Title: SMPD4 Sphingomyelin phosphodiesterase 4 in Sus scrofa

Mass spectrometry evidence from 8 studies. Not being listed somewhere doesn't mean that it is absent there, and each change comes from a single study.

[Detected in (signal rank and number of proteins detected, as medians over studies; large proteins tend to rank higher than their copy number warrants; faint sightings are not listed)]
- sperm	no. 630 of 1300 (1 study)
- granulosa cells	no. 1500 of 3700 (2 studies, 560 to 2500)
- distal colon	no. 1500 of 3200 (1 study)
- pancreatic ductal organoids	no. 3300 of 8300 (1 study)
- peripheral blood mononuclear cells	no. 2000 of 2800 (1 study)
- anterior pituitary cells	no. 4000 of 6400 (1 study)
- pancreas	no. 4000 of 6000 (1 study)

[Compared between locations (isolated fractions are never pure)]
- gastrointestinal mucus of adult pig; jejunum vs proximal colon: 1.5× lower (n=3)